Nucleolar protein 11 (NOL11) in Homo sapiens (entries 1 to 230 of 691)

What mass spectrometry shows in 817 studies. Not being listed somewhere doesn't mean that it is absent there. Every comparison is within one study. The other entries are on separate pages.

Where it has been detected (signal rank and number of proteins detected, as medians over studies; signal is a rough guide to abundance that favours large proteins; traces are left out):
OV231 cells	#460 of 7200 (1 study)
D283 Med cells	#540 of 9600 (1 study)
RCC4 cells	#440 of 6300 (1 study)
TIG-3 cells	#600 of 6700 (1 study)
Flp-In T-REx 293 cells	#680 of 8300 (1 study)
SNU-C5 cells (Homo sapiens with Escherichia coli)	#780 of 9100 (1 study)
PSN1 cells	#780 of 8900 (1 study)
LM2 cells	#730 of 7400 (1 study)
SNU-C5 cells	#760 of 8000 (1 study)
PEO1 cells	#680 of 6300 (1 study)
K029A cells	#700 of 6600 (1 study)
KYSE-270 cells	#850 of 8300 (1 study)
OVCAR-8 cells	#760 of 6300 (2 studies, 190 to 1300)
MAST109 cells	#930 of 8700 (1 study)
LP-1 cells	#900 of 8100 (1 study)
A549 cells (Homo sapiens with Simian adenovirus Y25 with Severe acute respiratory syndrome coronavirus 2)	#800 of 6400 (1 study)
VM-Cub-1 cells	#500 of 2400 (1 study)
SU.86.86 cells	#910 of 7900 (1 study)
KCNR cells	#970 of 8700 (1 study)
MDA-MB-231-LM2 cells	#820 of 5600 (1 study)
293T cells (Homo sapiens with Severe acute respiratory syndrome coronavirus 2)	#970 of 7600 (1 study)
NALM-6 cells	#1000 of 8100 (1 study)
KBM-7 cells	#980 of 7500 (1 study)
iPSC-derived dopaminergic neurons	#1100 of 8800 (1 study)
Mast97 cells	#1100 of 8700 (1 study)
cultured breast cell line	#970 of 6900 (1 study)
1411H cells	#530 of 2100 (1 study)
OV81.2 cells	#1000 of 7200 (1 study)
MEL202 R625G-DEG cells	#1100 of 7900 (1 study)
OPM-2 cells	#1100 of 8100 (1 study)
THP-1 macrophages (Homo sapiens with Vaccinia virus)	#1100 of 7200 (1 study)
T2 cells	#900 of 4700 (1 study)
embryonic stem cells	#1100 of 7200 (5 studies, 700 to 2000)
OCI-Ly1 cells	#1200 of 7900 (1 study)
RKO cells	#980 of 5200 (9 studies, middle half 490 to 1900)
U1 cells (Homo sapiens with Human immunodeficiency virus 1)	#1100 of 6400 (1 study)
EGI-1 cells	#1000 of 5800 (1 study)
HaCaT cells (Homo sapiens with Human alphaherpesvirus 1)	#1000 of 5800 (1 study)
A549 cells (Homo sapiens with Human adenovirus C serotype 5)	#1000 of 5600 (1 study)
fibroblasts (Homo sapiens with Human betaherpesvirus 5)	#1100 of 6900 (1 study)
urothelial cells	#1200 of 7500 (1 study)
osteosarcoma cells	#1200 of 7100 (1 study)
NCI-H929 cells	#1300 of 8500 (1 study)
pluripotent stem cells	#1100 of 5600 (1 study)
Flp-In 293 cells	#1300 of 7700 (1 study)
urothelial cells (Homo sapiens with BK polyomavirus)	#1300 of 7500 (1 study)
293T cells	#1100 of 5400 (2 studies, 960 to 1200)
N/TERT-1 keratinocytes	#1200 of 6900 (1 study)
JeKo-1 cells	#1100 of 5500 (1 study)
cultured cancer cells	#1300 of 8300 (1 study)
proximal tubular epithelial cells	#1200 of 6400 (1 study)
MIA PaCa-2 cells	#1200 of 6100 (9 studies, middle half 920 to 1300)
MelJuSo cells	#1100 of 5000 (2 studies, 210 to 1900)
trophectoderm-like cells	#1400 of 8600 (1 study)
colorectal tumor	#1400 of 8000 (2 studies, 280 to 2400)
BT-474 cells	#1100 of 5600 (3 studies, 1100 to 2300)
GP2d cells	#1200 of 6200 (1 study)
pancreatic cancer cells	#1200 of 6300 (3 studies, 950 to 1800)
SK-N-BE(2) cells (Homo sapiens with Human alphaherpesvirus 3)	#1200 of 5600 (1 study)
HBLAK cells	#770 of 2400 (1 study)
ovarian clear cell carcinoma cells	#1200 of 6100 (1 study)
giant cell tumor of bone cells	#1300 of 7000 (1 study)
Huh7 cells (Homo sapiens with MERS coronavirus)	#1300 of 6900 (1 study)
Huh7 cells (Homo sapiens with SARS coronavirus)	#1300 of 6500 (1 study)
HAP1 cells	#1400 of 7000 (12 studies, middle half 1200 to 1500)
TEX cells	#1400 of 6800 (1 study)
stem cell-derived cerebral organoids	#1200 of 5600 (1 study)
MCF7 and T47D cells	#1400 of 7400 (1 study)
OMM2.3 cells	#960 of 3300 (1 study)
induced pluripotent stem cells	#1500 of 7500 (16 studies, middle half 1100 to 1800)
T-REx-293 cells	#1400 of 7100 (2 studies, 1200 to 1600)
MOLT-4 cells	#1300 of 6100 (1 study)
NCI-H1568 cells	#1500 of 7200 (1 study)
prostate cancer cells	#1200 of 4500 (4 studies, 780 to 2600)
SEM cells	#1600 of 8100 (1 study)
UM-UC-3 cells	#1100 of 4100 (2 studies, 1000 to 1200)
OVCAR-3 cells	#1600 of 8700 (2 studies, 690 to 2600)
A431 cells	#1600 of 7900 (3 studies, 1300 to 2300)
HPAC cells	#1400 of 6100 (1 study)
JJN-3 cells	#1600 of 8400 (1 study)
A673 cells	#1400 of 5900 (2 studies, 890 to 1800)
LS1034 cells	#1600 of 7900 (1 study)
renal proximal tubular epithelial cells (Homo sapiens with BK polyomavirus)	#1600 of 7500 (1 study)
LS180 cells	#1900 of 11000 (1 study)
Panc 10.05 cells	#1300 of 5500 (1 study)
A549-hACE2 cells (Homo sapiens with Severe acute respiratory syndrome coronavirus 2)	#1500 of 6700 (1 study)
HFFF-TERT fibroblasts (Homo sapiens with Human betaherpesvirus 5)	#1500 of 7000 (2 studies, 1500 to 1600)
HMC3 cells	#1700 of 8100 (2 studies, 1500 to 1800)
iPSC-derived cardiac cells	#1500 of 6800 (1 study)
tumor pericytes	#1400 of 5600 (1 study)
renal proximal tubular epithelial cells	#1600 of 7500 (1 study)
SUM159PT cells	#1400 of 5600 (5 studies, 1100 to 2200)
NB1 cells	#1700 of 8300 (2 studies, 940 to 2500)
HEK293T cells (Homo sapiens with Severe acute respiratory syndrome coronavirus 2)	#1400 of 5200 (1 study)
HFFF-TERT fibroblasts (Homo sapiens with human cytomegalovirus)	#1400 of 5800 (1 study)
acute myeloid leukemia cells	#1200 of 4300 (1 study)
hTERT RPE-1 cells	#1600 of 7100 (3 studies, 1100 to 1600)
A549-hACE2 cells	#1600 of 6700 (1 study)
A375 cells	#1500 of 6000 (12 studies, middle half 1100 to 2000)
iPS cells	#1200 of 3800 (4 studies, 850 to 1900)
Hs 578T cells	#1500 of 5600 (2 studies, 1100 to 1800)
breast	#1700 of 7300 (1 study)
HCCLM3 cells	#1500 of 5800 (1 study)
A549 cells (Homo sapiens with Influenza A virus)	#1700 of 7100 (4 studies, 970 to 2000)
Huh7 cells	#1700 of 7400 (9 studies, middle half 1600 to 3100)
HL-60 cells	#1500 of 5500 (4 studies, 670 to 2100)
MCF10A cells	#1600 of 6300 (7 studies, 650 to 2300)
bone marrow mesenchymal stem cells	#1700 of 7100 (1 study)
HD-MB03 cells	#1300 of 4300 (2 studies, 820 to 1800)
Patu-T cells	#1100 of 2800 (1 study)
glioblastoma cells	#1700 of 7200 (3 studies, 1400 to 6900)
low-grade serous ovarian cancer cells	#1200 of 3400 (1 study)
neuroblastoma cells	#1100 of 2700 (2 studies, 910 to 1200)
gastric cancer cell lines	#1800 of 7500 (1 study)
HCT116 cells	#1500 of 5400 (31 studies, middle half 1100 to 2000)
HFFF-TERT fibroblasts (Homo sapiens with Vaccinia virus)	#1700 of 6900 (2 studies, 1600 to 1800)
RMG-1 cells	#1000 of 2500 (1 study)
cancer cell lines	#1700 of 6900 (2 studies)
SW480 and SW620 cells	#1300 of 3700 (1 study)
SW1990 cells	#1800 of 7000 (1 study)
ARPE-19 cells	#1900 of 8300 (1 study)
HEK293T cells	#1600 of 5700 (37 studies, middle half 1100 to 2200)
BT-20 cells	#1900 of 8100 (1 study)
SF188 cells	#1100 of 2800 (1 study)
BLM cells	#1900 of 7700 (1 study)
HFFF-TERT fibroblasts	#1800 of 6900 (2 studies, 1700 to 1800)
K562 cells	#1700 of 6200 (20 studies, middle half 1200 to 2100)
U937 cells	#1600 of 5800 (5 studies, 990 to 1800)
prostate tumor orthograft (Homo sapiens with Mus musculus)	#1200 of 3000 (1 study)
LUHMES cells	#1500 of 4700 (2 studies, 1400 to 1500)
fibroblasts (Homo sapiens with human cytomegalovirus)	#1800 of 6600 (1 study)
imBMEP-A cells	#1300 of 3500 (1 study)
Huh7 cells (Homo sapiens with Severe acute respiratory syndrome coronavirus 2)	#1700 of 5900 (2 studies, 1200 to 2100)
HMy2.C1R cells	#1900 of 7700 (1 study)
RH36 cells	#1400 of 4300 (1 study)
EA.hy926 cells	#1900 of 7900 (2 studies, 1600 to 2300)
HEK293 cells	#1800 of 6500 (40 studies, middle half 1400 to 2300)
CuFi-5 cells	#1300 of 3700 (1 study)
1321N1 cells	#2300 of 11000 (1 study)
HT-29 cells	#1800 of 7100 (6 studies, 1400 to 2900)
SW1463 cells	#2000 of 8600 (1 study)
EBC-1 cells	#1800 of 7100 (1 study)
colorectal cancer organoids	#1800 of 6300 (2 studies, 1400 to 2100)
T24 cells	#1900 of 7700 (2 studies, 1000 to 2800)
embryoid bodies	#1900 of 7200 (1 study)
MO3.13 cells	#1100 of 2600 (2 studies)
SKOV3-IP1 cells	#1800 of 6300 (1 study)
SK-BR-3 cells	#1500 of 4400 (2 studies, 710 to 2200)
U2OS cells	#1500 of 4800 (20 studies, middle half 1100 to 2200)
Calu-3 cells (Homo sapiens with Severe acute respiratory syndrome coronavirus 2)	#1900 of 7400 (3 studies, 1400 to 3400)
NCI-H23 cells	#1600 of 5400 (2 studies, 1600 to 1700)
HepG2 cells	#1800 of 6400 (18 studies, middle half 1400 to 2300)
Kasumi-1 cells	#1600 of 5200 (2 studies, 1100 to 2100)
AML blasts	#1700 of 5800 (2 studies, 820 to 2600)
SIG-M5 cells	#1700 of 5800 (1 study)
A549 cells	#1800 of 6300 (24 studies, middle half 1300 to 2700)
2102Ep cells	#1300 of 3200 (1 study)
Caco-2 cells	#1800 of 5900 (2 studies, 1600 to 1900)
DU145 cells	#1800 of 6200 (2 studies, 1700 to 2000)
T47D cells	#1700 of 5700 (4 studies, 1200 to 3600)
CHLA-266 cells	#1200 of 2700 (1 study)
CHME3 cells	#1400 of 3800 (1 study)
cervical squamous cell carcinoma cells	#1900 of 6300 (1 study)
SK-MEL-147 cells	#2100 of 8000 (1 study)
SH-SY5Y cells	#2000 of 7500 (12 studies, middle half 1800 to 2200)
BE(2)-C cells	#1700 of 5400 (2 studies, 1500 to 2000)
A1847 cells	#1600 of 4400 (1 study)
MCF-7 cells	#1900 of 6600 (17 studies, middle half 1200 to 2400)
A2780 cells	#2000 of 7300 (3 studies, 800 to 2200)
SCaBER cells	#1700 of 5400 (1 study)
MFM223 and MDA-MB-231 cells	#2000 of 6900 (1 study)
fibroblasts	#2000 of 6800 (5 studies, 1700 to 3000)
SeAx cells	#1400 of 3500 (1 study)
IMR-90 cells	#2100 of 7500 (1 study)
OCI cells	#1200 of 2600 (1 study)
SCC13 cells	#1600 of 4400 (1 study)
lymphoma cell lines	#2300 of 9100 (1 study)
MCF7-TR cells	#1400 of 3100 (1 study)
RD cells	#2100 of 7700 (2 studies)
GAMG cells	#2000 of 7000 (2 studies, 1600 to 2400)
urothelial tumoroids	#1500 of 3800 (1 study)
SW480 cells	#2000 of 6700 (8 studies, middle half 1800 to 2300)
MEG-01 cells	#2100 of 7300 (2 studies, 2000 to 2100)
HEL92.1.7 cells	#1900 of 5800 (1 study)
SW620 cells	#2000 of 6500 (5 studies, 1100 to 2500)
AMO-1 cells	#1800 of 5300 (1 study)
A431/CCKBR cells	#1500 of 3500 (1 study)
Jurkat cells	#2000 of 6200 (13 studies, middle half 1700 to 2300)
mesangial cells	#2000 of 6800 (1 study)
HepAD38 cells	#1600 of 4400 (1 study)
H460 cells	#1700 of 4800 (2 studies, 1500 to 2000)
iPSC-derived neural cells	#2300 of 8300 (1 study)
PC-3 and PC-3M cells	#1300 of 2600 (1 study)
KM12 cells	#1900 of 5500 (2 studies, 1300 to 2400)
WM239A cells	#2100 of 7200 (1 study)
SiHa cells (Homo sapiens with Human papillomavirus type 16)	#1600 of 3900 (1 study)
MDA-MB-231 cells	#1900 of 5700 (23 studies, middle half 1400 to 2300)
SK-MEL-2 cells	#2100 of 6600 (1 study)
HPNE cells	#1800 of 4900 (1 study)
RT-112 cells	#1300 of 2600 (1 study)
HT-1080 cells	#1800 of 5000 (5 studies, 910 to 2300)
HPAF-II cells	#1800 of 4900 (1 study)
THP-1 cells	#2000 of 5900 (13 studies, middle half 990 to 2600)
bone marrow plasma cells	#2000 of 5900 (1 study)
HBEC3-KT cells	#1800 of 4600 (1 study)
colorectal adenoma	#1900 of 5200 (2 studies, 280 to 3500)
urothelial tumor cells	#1600 of 3700 (1 study)
OE33 cells	#1900 of 5500 (1 study)
AGS cells	#1900 of 5300 (3 studies, 1400 to 2000)
A549-ACE2 cells (Homo sapiens with Severe acute respiratory syndrome coronavirus 2)	#2000 of 5700 (3 studies, 2000 to 2500)
Caco-2 cells (Homo sapiens with Severe acute respiratory syndrome coronavirus 2)	#1900 of 5200 (3 studies, 1600 to 2400)
A549-ACE2 cells	#2000 of 5700 (3 studies, 1800 to 2400)
dermal microvascular endothelial cells	#2200 of 6700 (2 studies, 1400 to 2900)
SNU-423 cells	#2200 of 6600 (1 study)
A375R cells	#2000 of 5600 (1 study)
Hep3B2.1-7 cells	#2200 of 6600 (1 study)
H441 cells	#2300 of 7600 (3 studies, 1100 to 3200)
KMS-34 cells	#1800 of 4700 (1 study)
TT cells	#2400 of 8100 (1 study)
LM3 cells	#1900 of 5300 (1 study)
NCI-H292 cells	#2100 of 6000 (1 study)
LNCaP AI cells	#2200 of 6700 (1 study)
H9 embryonic stem cells	#1800 of 4600 (1 study)
HEK293 Flp-In cells	#2500 of 8400 (1 study)
mesenchymal stem cells	#2200 of 6900 (2 studies, 1200 to 3300)
WPMY-1 cells	#1500 of 3100 (1 study)
hematopoietic stem cells	#1600 of 3500 (1 study)
T-ALL cells	#2300 of 7500 (1 study)
SK-N-SH cells	#1600 of 3300 (1 study)
SK-MEL-239 cells	#1900 of 4700 (1 study)